== Rtel1 (Regulator of telomere elongation helicase 1) in Mus musculus ==

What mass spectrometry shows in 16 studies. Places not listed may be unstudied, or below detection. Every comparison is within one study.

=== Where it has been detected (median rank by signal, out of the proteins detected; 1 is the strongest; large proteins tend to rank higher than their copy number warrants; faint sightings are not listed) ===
* MIN6 cells  rank 2800 of 8300 (1 study)
* IMG microglial cells  rank 4000 of 8300 (1 study)
* pluripotent stem cells  rank 3800 of 7000 (1 study)
* E0771 cells  rank 4100 of 6000 (1 study)
* embryonic stem cells  rank 4600 of 7200 (4 studies, 3300 to 4800)
* embryonic fibroblasts  rank 4900 of 7300 (2 studies, 3800 to 6100)
* spermatogonia  rank 5000 of 7300 (1 study)

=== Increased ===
* primary B cells from mouse lymph nodes | activated vs naive | quantified only in Activated control (n=3)
* CD8+ T cells from wild-type mice | CD3/CD28 stimulation for 48 h vs not stimulated, Foxk1 knockout | 1.6x (n=4)

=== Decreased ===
* splenic follicular B cells from mice, sorted and activated in culture with anti-IgM and IL-4 for 24 h | Myc knockout vs control | 3.1x (n=3)
* in vitro activated cytotoxic T lymphocytes from mouse, maintained in IL-2 | Usp30 knockout vs wild type, IL-2 maintained | 1.7x (n=4)
* in vitro activated cytotoxic T lymphocytes from mouse, maintained in IL-2 | Usp30 knockout vs wild type, both restimulated with anti-CD3 for 4.5 h | 1.8x (n=4)
* mouse embryonic fibroblasts and early iPSC colonies during reprogramming with Yamanaka factors | CYLD-deficient vs wild-type, day 3 of reprogramming | 1.5x (n=3)
* mouse Hepa1-6 hepatoma cells | 6-AN/Cys@ZIF-8 (24 h) vs untreated | 1.6x (n=4)